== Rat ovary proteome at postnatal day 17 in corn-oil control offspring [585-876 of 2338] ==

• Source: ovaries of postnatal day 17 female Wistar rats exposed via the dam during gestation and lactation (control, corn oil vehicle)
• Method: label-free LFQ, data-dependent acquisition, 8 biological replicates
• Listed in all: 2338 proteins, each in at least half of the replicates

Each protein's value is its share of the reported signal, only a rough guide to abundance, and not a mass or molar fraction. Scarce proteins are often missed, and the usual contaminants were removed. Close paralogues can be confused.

Gene name	Protein id	Protein name	Abundance (ppm)	Detected in
Fgg	P02680	Fibrinogen gamma chain	260	8/8
Fkbp10	Q5U2V1	peptidylprolyl isomerase	260	8/8
Psmd3	Q5U2S7		260	8/8
Dynll2	Q78P75	Dynein light chain 2, cytoplasmic	260	8/8
Ppp2r4	B2RYQ2	Serine/threonine-protein phosphatase 2A activator	260	8/8
Xpnpep1	O54975	Xaa-Pro aminopeptidase 1	260	8/8
Dnaja1	P63036	DnaJ homolog subfamily A member 1	260	8/8
Gtf2i	Q5U2Y1	General transcription factor II-I	260	8/8
Hp1bp3	Q6P747	Heterochromatin protein 1-binding protein 3	260	8/8
Vapa	Q9Z270	Vesicle-associated membrane protein-associated protein A	260	8/8
Shmt1	Q6TXG7	Serine hydroxymethyltransferase	260	8/8
Eif2s3	P81795	Eukaryotic translation initiation factor 2 subunit 3, X-linked	260	8/8
Lypla1	P70470	Acyl-protein thioesterase 1	260	8/8
Nedd4	Q62940	E3 ubiquitin-protein ligase NEDD4	250	8/8
Eftud2	F1LM66	116 kDa U5 small nuclear ribonucleoprotein component	250	8/8
Sec13	Q5XFW8	Protein SEC13 homolog	250	8/8
Aars1	P50475	Alanine--tRNA ligase, cytoplasmic	250	8/8
Prep	O70196	Prolyl endopeptidase	250	8/8
Sf3b4	Q6AYL5	Splicing factor 3B subunit 4	250	8/8
Sf3b3	E9PT66	Splicing factor 3B subunit 3	250	8/8
Akr7a2	Q8CG45	Aflatoxin B1 aldehyde reductase member 2	250	8/8
Ptgr3	D4A264	15-oxoprostaglandin 13-reductase	250	8/8
Hibadh	P29266	3-hydroxyisobutyrate dehydrogenase, mitochondrial	250	8/8
Galk1	Q5RKH2	Galactokinase	250	8/8
Psmb5	P28075	Proteasome subunit beta type-5	250	8/8
Ndufv1	Q5XIH3	NADH dehydrogenase [ubiquinone] flavoprotein 1, mitochondrial	250	8/8
Rcc2	F1LVV4	Protein RCC2	250	8/8
Rcn3	I6L9G5	Reticulocalbin-3	250	8/8
Ilf2	Q7TP98	Interleukin enhancer-binding factor 2	250	8/8
Txnrd1	O89049	Thioredoxin reductase 1, cytoplasmic	250	8/8
Immt	Q3KR86	MICOS complex subunit Mic60	250	8/8
Ube2d2/Ube2d3	P62839	Ubiquitin-conjugating enzyme E2 D2	250	8/8
Rpl32	P62912	Large ribosomal subunit protein eL32	250	8/8
Blvrb	B5DF65		250	8/8
Crym	Q9QYU4	Ketimine reductase mu-crystallin	240	8/8
Api5	B1WC49	Apoptosis inhibitor 5	240	8/8
Shmt2	Q5U3Z7	Serine hydroxymethyltransferase	240	8/8
Gamt	P10868	Guanidinoacetate N-methyltransferase	240	8/8
Snrpd1	B2RZB7		240	8/8
Hao2	Q07523	2-Hydroxyacid oxidase 2	240	8/8
Fabp3	P07483	Fatty acid-binding protein, heart	240	8/8
Psap	P10960	Prosaposin	240	8/8
Rcc1	B1H227	Regulator of chromosome condensation 1	240	8/8
Gcn1	F1LRI5	Stalled ribosome sensor GCN1	240	8/8
Arpc1b	O88656	Actin-related protein 2/3 complex subunit 1B	240	8/8
Psmc3	Q63569	26S proteasome regulatory subunit 6A	240	8/8
Hnrnpll	D4A3E1	Heterogeneous nuclear ribonucleoprotein L-like	240	8/8
S100a10	P05943	Protein S100-A10	230	8/8
Sephs1	D3ZFY0	Selenide, water dikinase 1	230	8/8
Rpl18	P12001	Large ribosomal subunit protein eL18	230	8/8
Tomm40	Q75Q40	Mitochondrial import receptor subunit TOM40 homolog	230	8/8
Eif1	B0K008	Eukaryotic translation initiation factor 1	230	8/8
Ruvbl1	P60123	RuvB-like 1	230	8/8
Ahsa1	B0BN63	Activator of 90 kDa heat shock protein ATPase homolog 1	230	8/8
Plg	Q01177	Plasminogen	230	8/8
Itpa	D3ZW55	Inosine triphosphate pyrophosphatase	230	8/8
Copb1	P23514	Coatomer subunit beta	230	8/8
Sars1	Q6P799	Serine--tRNA ligase, cytoplasmic	230	8/8
Psmc5	P62198	26S proteasome regulatory subunit 8	230	8/8
Dpysl3	Q62952	Dihydropyrimidinase-related protein 3	230	8/8
Mov10	D3ZUC2	RNA helicase	230	8/8
Star	P97826	Steroidogenic acute regulatory protein, mitochondrial	230	8/8
Mcm3	D3ZFP4	DNA helicase	230	8/8
P01835	P01835	Ig kappa chain C region, B allele	230	8/8
Nmral1	P86172	NmrA-like family domain-containing protein 1	230	8/8
Erp29	P52555	Endoplasmic reticulum resident protein 29	230	8/8
Gmps	Q4V7C6	GMP synthase [glutamine-hydrolyzing]	230	8/8
Cpq	Q6IRK9	Carboxypeptidase Q	230	8/8
Prdx5	Q9R063	Peroxiredoxin-5, mitochondrial	230	8/8
Sucla2	F1LM47	Succinyl-CoA ligase subunit beta	230	8/8
Rpl23a	P62752	Large ribosomal subunit protein uL23	230	8/8
Sf1	F1LM37	Splicing factor 1	230	8/8
Ybx1	P62961	Y-box-binding protein 1	220	8/8
Psmb6	P28073	Proteasome subunit beta type-6	220	8/8
Ndufa4	B2RZD6		220	8/8
Eif4e	P63074	Eukaryotic translation initiation factor 4E	220	8/8
Hars1	Q4QQV4	Histidine--tRNA ligase, cytoplasmic	220	8/8
Rac1	Q6RUV5	Ras-related C3 botulinum toxin substrate 1	220	8/8
Gnb1	P54311	Guanine nucleotide-binding protein G(I)/G(S)/G(T) subunit beta-1	220	8/8
Itgb1	P49134	Integrin beta-1	220	8/8
Col6a5	F1LZF4	Collagen alpha-5(VI) chain	220	8/8
Abracl	D3ZSL2		220	8/8
Cmpk1	Q4KM73	UMP-CMP kinase	220	8/8
Arpc2	P85970	Actin-related protein 2/3 complex subunit 2	220	8/8
Eif3d	Q6AYK8	Eukaryotic translation initiation factor 3 subunit D	220	8/8
Hdac1	Q4QQW4	Histone deacetylase 1	220	8/8
Rars1	P40329	Arginine--tRNA ligase, cytoplasmic	220	8/8
Ndufa10	Q561S0	NADH dehydrogenase [ubiquinone] 1 alpha subcomplex subunit 10, mitochondrial	220	8/8
Capza1	B2GUZ5	F-actin-capping protein subunit alpha-1	210	8/8
Mrc2	Q4TU93	C-type mannose receptor 2	210	8/8
Prkar1a	P09456	cAMP-dependent protein kinase type I-alpha regulatory subunit	210	8/8
Echs1	P14604	Enoyl-CoA hydratase, mitochondrial	210	8/8
Prkcsh	B1WC34	Glucosidase 2 subunit beta	210	8/8
Elavl1	B5DF91	ELAV-like protein 1	210	8/8
Rtraf	Q6QI16	RNA transcription, translation and transport factor protein	210	8/8
P56571	P56571	ES1 protein homolog, mitochondrial	210	8/8
Tmem14c	Q924P2	Transmembrane protein 14C	210	8/8
Nit1	Q7TQ94	Deaminated glutathione amidase	210	8/8
Fkbp4	Q9QVC8	Peptidyl-prolyl cis-trans isomerase FKBP4	210	8/8
Arpc1a	Q99PD4	Actin-related protein 2/3 complex subunit 1A	210	8/8
Akr1b7	Q5RJP0	Aldo-keto reductase family 1 member B7	210	8/8
Dcn	Q01129	Decorin	210	8/8
Rtca	Q68FS8	RNA 3'-terminal phosphate cyclase	210	8/8
Pdlim1	P52944	PDZ and LIM domain protein 1	210	8/8
Cnn1	Q08290	Calponin-1	210	8/8
Gc	P04276	Vitamin D-binding protein	210	8/8
Csnk2a1	P19139	Casein kinase II subunit alpha	210	8/8
Rps26	P62856	Small ribosomal subunit protein eS26	210	8/8
Pafah1b3	O35263	Platelet-activating factor acetylhydrolase IB subunit alpha1	210	8/8
Gspt1	Q6AYD5	G1 to S phase transition 1	210	8/8
Arcn1	Q66H80	Coatomer subunit delta	210	8/8
Npepps	F1M9V7	Aminopeptidase	210	8/8
Ctnnd1	D3ZZZ9	Catenin delta 1	200	8/8
Pfkl	P30835	ATP-dependent 6-phosphofructokinase, liver type	200	8/8
Vcan	Q9ERB4	Versican core protein	200	8/8
Psmc6	G3V6W6	26S proteasome regulatory subunit 10B	200	8/8
Psmd8	F1LMQ3	26S proteasome non-ATPase regulatory subunit 8	200	8/8
Scpep1	Q920A6	Retinoid-inducible serine carboxypeptidase	200	8/8
Cad	D4A8A0	Multifunctional protein CAD	200	8/8
Col1a2	P02466	Collagen alpha-2(I) chain	200	8/8
Celf1	Q4QQT3	CUGBP Elav-like family member 1	200	8/8
Cryl1	Q811X6	Lambda-crystallin homolog	200	8/8
Psmc1	P62193	26S proteasome regulatory subunit 4	200	8/8
Nsf	Q9QUL6	Vesicle-fusing ATPase	200	8/8
Eif3l	G3V7G9	Eukaryotic translation initiation factor 3 subunit L	200	8/8
Dnm1l	O35303	Dynamin-1-like protein	200	8/8
Psmd11	F1LMZ8	26S proteasome non-ATPase regulatory subunit 11	200	8/8
Glb1	D3ZUM4	Beta-galactosidase	200	8/8
Pcyox1	Q99ML5	Prenylcysteine oxidase 1	200	8/8
Cope	G3V8Q1	Coatomer subunit epsilon	200	8/8
Itih4	D3ZFC6	Inter-alpha-trypsin inhibitor heavy chain 4	200	8/8
Mogs	O88941	Mannosyl-oligosaccharide glucosidase	200	8/8
Eif3h	Q6P9U8	Eukaryotic translation initiation factor 3 subunit H	200	8/8
Gfus	G3V762	GDP-L-fucose synthase	190	8/8
Eif3f	D4AC36	Eukaryotic translation initiation factor 3 subunit F	190	8/8
Ndufs7	Q5RJN0		190	8/8
Serpinb9	Q6AYF8		190	8/8
Igh-1a	P20761	Ig gamma-2B chain C region	190	8/8
U2af1l4	Q7TP17	Splicing factor U2AF 26 kDa subunit	190	8/8
Mpst	P97532	3-mercaptopyruvate sulfurtransferase	190	8/8
Hcfc1	D3ZN95	Host cell factor 1	190	8/8
Dbi	P11030	Acyl-CoA-binding protein	190	8/8
Tst	P24329	Thiosulfate sulfurtransferase	190	8/8
Pgm1	P38652	Phosphoglucomutase-1	190	8/8
Lrrc59	Q5RJR8	Leucine-rich repeat-containing protein 59	190	8/8
Ehd2	Q4V8H8	EH domain-containing protein 2	190	8/8
Umps	Q4QQS7		190	8/8
Ola1	A0JPJ7	Obg-like ATPase 1	190	8/8
Bdh1	P29147	D-beta-hydroxybutyrate dehydrogenase, mitochondrial	190	8/8
Itih2	D3ZFH5	Inter-alpha-trypsin inhibitor heavy chain 2	190	8/8
Naga	Q66H12	Alpha-N-acetylgalactosaminidase	190	8/8
Abhd14b	Q6DGG1	Putative protein-lysine deacylase ABHD14B	190	8/8
Nipsnap3b	Q5M949	Nipsnap homolog 3A (C. elegans)	180	8/8
Fdx1	P24483	Adrenodoxin, mitochondrial	180	8/8
Sdhb	P21913	Succinate dehydrogenase [ubiquinone] iron-sulfur subunit, mitochondrial	180	8/8
Rps20	P60868	Small ribosomal subunit protein uS10	180	8/8
Nudc	Q63525	Nuclear migration protein nudC	180	8/8
Eif3i	B0BNA7	Eukaryotic translation initiation factor 3 subunit I	180	8/8
Ubqln1	Q9JJP9	Ubiquilin-1	180	8/8
Psmb4	P34067	Proteasome subunit beta type-4	180	8/8
Cpt2	P18886	Carnitine O-palmitoyltransferase 2, mitochondrial	180	8/8
Astl	D3ZX09	Metalloendopeptidase	180	8/8
Ppp2r2a	P36876	Serine/threonine-protein phosphatase 2A 55 kDa regulatory subunit B alpha isoform	180	8/8
Impdh2	E9PU28	Inosine-5'-monophosphate dehydrogenase 2	180	8/8
Sri	B0BNJ1	LOC683667 protein	180	8/8
Farsa	Q505J8	Phenylalanine--tRNA ligase alpha subunit	180	8/8
Isoc1	Q6I7R3	Isochorismatase domain-containing protein 1	180	8/8
Myo1b	Q05096	Unconventional myosin-Ib	180	8/8
Atp5mg	Q6PDU7	ATP synthase F(0) complex subunit g, mitochondrial	180	8/8
Srm	Q99MI5	Spermidine synthase	180	8/8
U2af2	F2Z3T9	Splicing factor U2AF subunit	180	8/8
Dpp3	O55096	Dipeptidyl peptidase 3	180	8/8
Rpl22l2	D3ZSF9	Ribosomal protein L22-like 2	180	8/8
Cirbp	P60825	Cold-inducible RNA-binding protein	180	8/8
Puf60	Q9WV25	Poly(U)-binding-splicing factor PUF60	180	8/8
Ccar2	F1LM55	Cell cycle and apoptosis regulator 2	170	8/8
Ufc1	Q6BBI8	Ubiquitin-fold modifier-conjugating enzyme 1	170	8/8
Skp1	Q6PEC4	S-phase kinase-associated protein 1	170	8/8
Slc3a2	Q794F9	Amino acid transporter heavy chain SLC3A2	170	8/8
Nars1	F1LPV0	Asparagine--tRNA ligase, cytoplasmic	170	8/8
Ndufs3	D3ZG43	NADH dehydrogenase [ubiquinone] iron-sulfur protein 3, mitochondrial	170	8/8
Fth1	P19132	Ferritin heavy chain	170	8/8
Ca2	P27139	Carbonic anhydrase 2	170	8/8
Ak3	P29411	GTP:AMP phosphotransferase AK3, mitochondrial	170	8/8
Rpl13a	P35427	Large ribosomal subunit protein uL13	170	8/8
Atp5mf	D3ZAF6	ATP synthase F(0) complex subunit f, mitochondrial	170	8/8
Hnrnpr	Q566E4	Heterogeneous nuclear ribonucleoprotein Q	170	8/8
Ndufs8	B0BNE6	NADH dehydrogenase [ubiquinone] iron-sulfur protein 8, mitochondrial	170	8/8
Ipo4	D4A2D7	Importin 4	170	8/8
Rbp1	P02696	Retinol-binding protein 1	170	8/8
Cuta	Q6MGD0	Protein CutA	170	8/8
Usp7	Q4VSI4	Ubiquitin carboxyl-terminal hydrolase 7	170	8/8
Psma3	P18422	Proteasome subunit alpha type-3	170	8/8
Col4a2	F1M6Q3	Collagen type IV alpha 2 chain	170	8/8
Maoa	P21396	Amine oxidase [flavin-containing] A	170	8/8
Xpo1	Q80U96	Exportin-1	170	8/8
Rbm8a	Q27W01	RNA-binding protein 8A	170	8/8
Hmgb2	P52925	High mobility group protein B2	170	8/8
Igf2r	G3V824	Cation-independent mannose-6-phosphate receptor	170	4/8
Atp5me	P29419	ATP synthase F(0) complex subunit e, mitochondrial	170	8/8
Gpx7	D3ZQI1	Glutathione peroxidase	170	8/8
Asah1	Q6P7S1	Acid ceramidase	170	8/8
Tpp1	Q9EQV6	Tripeptidyl-peptidase 1	160	8/8
Rpa2	Q63528	Replication protein A 32 kDa subunit	160	8/8
Tyms	P45352	Thymidylate synthase	160	8/8
B2m	P07151	Beta-2-microglobulin	160	8/8
Rpl28	P17702	Large ribosomal subunit protein eL28	160	8/8
Adprh	Q02589	ADP-ribosylhydrolase ARH1	160	8/8
Abhd4	D3ZAW4	(Lyso)-N-acylphosphatidylethanolamine lipase	160	8/8
Rbmxrtl/Rbmxl1	P84586	RNA-binding motif protein, X chromosome retrogene-like	160	8/8
Eif3g	Q5RK09	Eukaryotic translation initiation factor 3 subunit G	160	8/8
Arf4	P61751	ADP-ribosylation factor 4	160	8/8
Parp1	P27008	Poly [ADP-ribose] polymerase 1	160	8/8
Eif3e	Q641X8	Eukaryotic translation initiation factor 3 subunit E	160	8/8
Cnp	P13233	2',3'-cyclic-nucleotide 3'-phosphodiesterase	160	8/8
Snrpb/Snrpn	P17136	Small nuclear ribonucleoprotein-associated protein B	160	8/8
Dync1i2	Q62871	Cytoplasmic dynein 1 intermediate chain 2	160	8/8
Vps29	B2RZ78	Vacuolar protein sorting-associated protein 29	160	8/8
Septin11	B3GNI6	Septin-11	160	8/8
Add3	Q62847	Gamma-adducin	160	8/8
Rps25	P62853	Small ribosomal subunit protein eS25	160	8/8
Ctbp1	Q9Z2F5	C-terminal-binding protein 1	160	8/8
Cops7a	G3V8Z9	COP9 signalosome subunit 7A	160	8/8
Tuba1c	Q6AYZ1	Tubulin alpha-1C chain	160	8/8
Mcm6	A9CMB8	DNA helicase	160	8/8
Upf1	F1LY19		160	8/8
Ipo7	D4AE96	Importin 7	150	8/8
Etfb	Q68FU3	Electron transfer flavoprotein subunit beta	150	8/8
Rpl36	P39032	Large ribosomal subunit protein eL36	150	8/8
Hsph1	Q66HA8	Heat shock protein 105 kDa	150	8/8
Thop1	P24155	Thimet oligopeptidase	150	8/8
Fkbp9	Q66H94	Peptidyl-prolyl cis-trans isomerase FKBP9	150	8/8
Strap	Q5XIG8	Serine-threonine kinase receptor-associated protein	150	8/8
Rpl35	P17078	Large ribosomal subunit protein uL29	150	8/8
Trap1	Q5XHZ0	Heat shock protein 75 kDa, mitochondrial	150	8/8
Nt5c	D3ZWR1	5', 3'-nucleotidase, cytosolic	150	8/8
Tomm70	Q75Q39	Mitochondrial import receptor subunit TOM70	150	8/8
Mat2a	P18298	S-adenosylmethionine synthase isoform type-2	150	8/8
Psmc2	Q63347	26S proteasome regulatory subunit 7	150	8/8
Sar1a	Q6AY18	small monomeric GTPase	150	8/8
Cnpy2	A0JN30	Canopy FGF signaling regulator 2	150	8/8
Cavin1	P85125	Caveolae-associated protein 1	150	8/8
Fga	P06399	Fibrinogen alpha chain	150	8/8
Urod	P32362	Uroporphyrinogen decarboxylase	150	8/8
Ptpn11	P41499	Tyrosine-protein phosphatase non-receptor type 11	150	8/8
Ivd	P12007	Isovaleryl-CoA dehydrogenase, mitochondrial	150	8/8
Fubp1	Q32PX7	Far upstream element-binding protein 1	140	8/8
Tle6	F1LXS4	TLE family member 6, subcortical maternal complex member	140	8/8
Oat	P04182	Ornithine aminotransferase, mitochondrial	140	8/8
Ctbp2	Q9EQH5	C-terminal-binding protein 2	140	8/8
Ptgr2	Q5BK81	Prostaglandin reductase 2	140	8/8
Atp6v1a	D4A133	V-type proton ATPase catalytic subunit A	140	8/8
Ddx6	D3ZD73	Probable ATP-dependent RNA helicase DDX6	140	8/8
Rsu1	D4A8F2	Ras suppressor protein 1	140	8/8
Serpina3n	P09006	Serine protease inhibitor A3N	140	8/8
Sfxn3	Q9JHY2	Sideroflexin-3	140	8/8
Ilk	Q99J82	Scaffold protein ILK	140	8/8
Col12a1	F1LQC3		140	8/8
Aldh1b1	Q66HF8	Aldehyde dehydrogenase X, mitochondrial	140	8/8
Lars1	Q5PPJ6	Leucine--tRNA ligase, cytoplasmic	140	8/8
Col18a1	F1LR02	Collagen type XVIII alpha 1 chain	140	8/8
Clic4	Q9Z0W7	Chloride intracellular channel protein 4	140	8/8
Aimp2	Q32PX2	Aminoacyl tRNA synthase complex-interacting multifunctional protein 2	140	8/8
Acy1a/Acy1b	Q6AYS7	Aminoacylase-1A	140	8/8
Fabp4	P70623	Fatty acid-binding protein, adipocyte	140	8/8
Nasp	Q66HD3	Nuclear autoantigenic sperm protein	140	8/8
Fam120a	D4AB03	Family with sequence similarity 120 member A	140	8/8
Grb14	O88900	Growth factor receptor-bound protein 14	140	8/8
Lamc1	F1MAA7	Laminin subunit gamma-1	140	8/8
Fbln5	Q9WVH8	Fibulin-5	140	8/8
Rps27l	P24051	Small ribosomal subunit protein eS27-like	140	8/8
Gusb	P06760	Beta-glucuronidase	140	8/8
Nmt2	F1M110	Glycylpeptide N-tetradecanoyltransferase	140	8/8
Pgm3	D3ZFX4		140	8/8
Rpl26	P12749	Large ribosomal subunit protein uL24	140	8/8
P3h1	Q9R1J8	Prolyl 3-hydroxylase 1	140	8/8
Gaa	Q6P7A9	Lysosomal alpha-glucosidase	130	8/8
Glyr1	Q5RKH0	Cytokine-like nuclear factor N-PAC	130	8/8
Dlat	P08461	Dihydrolipoyllysine-residue acetyltransferase component of pyruvate dehydrogenase complex, mitochondrial	130	8/8
Mcm2	D3ZP96	DNA helicase	130	8/8
Nop56	Q4KLK7	Nucleolar protein 56	130	8/8
Ttll12	D4A1Q9	Tubulin tyrosine ligase like 12	130	8/8
Dkc1	P40615	H/ACA ribonucleoprotein complex subunit DKC1	130	8/8
Rcn1	D3ZUB0	Reticulocalbin-1	130	8/8
Pitrm1	D3ZUF9	Pitrilysin metalloproteinase 1	130	8/8
Iqgap2	F1LW74	IQ motif containing GTPase activating protein 2	130	8/8
Cox4i1	P10888	Cytochrome c oxidase subunit 4 isoform 1, mitochondrial	130	8/8
Serpinf1	Q80ZA3	Serine (Or cysteine) peptidase inhibitor, clade F, member 1	130	8/8
Fkbp2	D3ZZR9	Peptidyl-prolyl cis-trans isomerase	130	8/8
Cox6c2	P11951	Cytochrome c oxidase subunit 6C-2	130	8/8
Anxa11	Q5XI77	Annexin	130	8/8
Pdia5	Q5I0H9	Protein disulfide-isomerase A5	130	8/8